Title: Thiamine biosynthetic bifunctional enzyme (THI6) in Saccharomyces cerevisiae

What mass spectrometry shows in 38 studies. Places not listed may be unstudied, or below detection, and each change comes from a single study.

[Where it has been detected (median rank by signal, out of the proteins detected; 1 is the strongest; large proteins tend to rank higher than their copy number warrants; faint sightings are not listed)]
colonies  #840 of 2500 (1 study)
meiotic cells  #870 of 2600 (1 study)
cultured cells  #1800 of 3500 (28 studies, middle half 1200 to 2400)

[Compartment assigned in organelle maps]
cytosol  yeast cells

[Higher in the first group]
wild-type Saccharomyces cerevisiae cells grown in SCD medium | tunicamycin (4 h) vs untreated | 2.7x (n=4)
wild-type Saccharomyces cerevisiae cells grown in SCD medium | rpn4 deletion vs wild type, both untreated | 1.6x (n=4)
wild-type Saccharomyces cerevisiae cells grown in SCD medium | tunicamycin (4 h) vs untreated, in rpn4 deletion cells | 1.6x (n=4)
Saccharomyces cerevisiae cells grown in synthetic complete glucose medium | ups1Δ vs wild type | 2.3x (n=4)
clarified lysate of Saccharomyces cerevisiae BY4742 cells from log-phase culture | desiccated and rehydrated soluble fraction vs total lysate | 1.8x (n=3)
whole-cell homogenate of Saccharomyces cerevisiae (strain SSY122) cells grown in SCD medium | 8 mM DTT (2 h) vs untreated | 6.3x (n=3)
whole-cell homogenate of Saccharomyces cerevisiae (strain SSY122) cells grown in SCD medium | 2 ug/ml tunicamycin (3 h) vs untreated | 5.6x (n=3)
Saccharomyces cerevisiae cells | ethanol vs glucose as carbon source, wild type | 9.7x (n=4)
haploid Saccharomyces cerevisiae cells grown in SCD medium | prior heat shock vs no heat shock, 1 h glucose starvation | 2.5x (n=4)
haploid Saccharomyces cerevisiae cells grown in SCD medium | prior heat shock vs no heat shock, 20 h glucose starvation | 2.1x (n=4)
haploid Saccharomyces cerevisiae cells grown in SCD medium | prior heat shock vs no heat shock, 1 h glucose starvation with antimycin A | 2x (n=4)

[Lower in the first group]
Saccharomyces cerevisiae P1 strain colonies grown 4 days on GMA medium | whi2 deletion vs wild type | 1.6x (n=3)
glucose-limited chemostat cultures of Saccharomyces cerevisiae CEN.PK113-7D | two-compartment scale-down system with glucose gradients vs single well-mixed chemostat | 1.6x (n=18)